CELE_Y56A3A.31 (SOSS complex subunit A homolog), Caenorhabditis elegans

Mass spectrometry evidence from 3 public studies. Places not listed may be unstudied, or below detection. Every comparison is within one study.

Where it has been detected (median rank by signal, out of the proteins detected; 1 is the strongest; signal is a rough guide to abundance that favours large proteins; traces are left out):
* young adult — #3500 of 5400 (1 study)
* whole animal — #4200 of 6000 (1 study)

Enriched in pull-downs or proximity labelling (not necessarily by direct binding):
* SUTU-7::TurboID pull-down in maco-1 mutant vs SEC-61.B TurboID control [streptavidin pull-downs of biotinylated proteins from whole L4/young adult Caenorhabditis elegans MP3 strain]: 3x (n=3)